tba-1, Tubulin alpha chain, Caenorhabditis elegans

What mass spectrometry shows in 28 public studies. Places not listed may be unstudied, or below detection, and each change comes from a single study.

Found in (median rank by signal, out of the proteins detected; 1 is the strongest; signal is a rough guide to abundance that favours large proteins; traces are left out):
- embryo: #150 of 1900 (1 study)
- germline: #140 of 720 (1 study)
- whole body: #280 of 1800 (7 studies, 29 to 740)
- whole organism: #450 of 4500 (4 studies, 59 to 1400)
- dauer larva: #440 of 3100 (1 study)
- whole worm: #320 of 1400 (1 study)
- larva: #580 of 3300 (1 study)
- adult worm: #470 of 2100 (1 study)
- L4 larva: #440 of 1700 (1 study)
- whole animal: #880 of 4700 (4 studies, 50 to 1300)
- young adult: #430 of 1100 (3 studies, 59 to 990)
- gonad: #1100 of 2500 (1 study)
- intestine: #1300 of 2100 (1 study)

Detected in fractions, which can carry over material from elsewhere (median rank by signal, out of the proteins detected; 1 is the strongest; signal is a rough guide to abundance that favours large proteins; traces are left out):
- whole-animal lysate, soluble fraction: #550 of 4000 (1 study)
- whole-animal lysate, insoluble fraction: #520 of 2700 (1 study)
- whole animal, insoluble fraction: #630 of 3900 (1 study)
- whole animal, polysomes: #780 of 2900 (1 study)

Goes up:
- added Sip1 vs no added chaperone [insoluble fraction of lysate from non-synchronized hsp-17 deletion Caenorhabditis elegans heated at 37 °C]: 2.3-fold (n=4)

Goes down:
- added Sip1 vs no added chaperone [soluble fraction of lysate from non-synchronized hsp-17 deletion Caenorhabditis elegans heated at 37 °C]: 1.7-fold (n=4)

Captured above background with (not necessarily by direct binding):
- anti-Lys48-linked polyubiquitin IP vs anti-FLAG control IP [immunoprecipitates from wild-type Caenorhabditis elegans at day 5 of adulthood]: quantified only in K48 polyUb IP (n=3)
- GFP-SNA-1 anti-GFP pull-down vs control beads [immunoprecipitates from embryonic extract of Caenorhabditis elegans expressing GFP-tagged SNA-1]: 4.6-fold (n=3)
- Hsp16.2 pull-down vs pre-immune serum control, at 20 °C [antiserum co-immunoprecipitations from lysate of mixed-stage Caenorhabditis elegans worms]: 2.4-fold (n=3)

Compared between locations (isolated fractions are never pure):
- gonad vs intestine, tissue pooled from five worms [Caenorhabditis elegans]: 2.4-fold higher (n=4)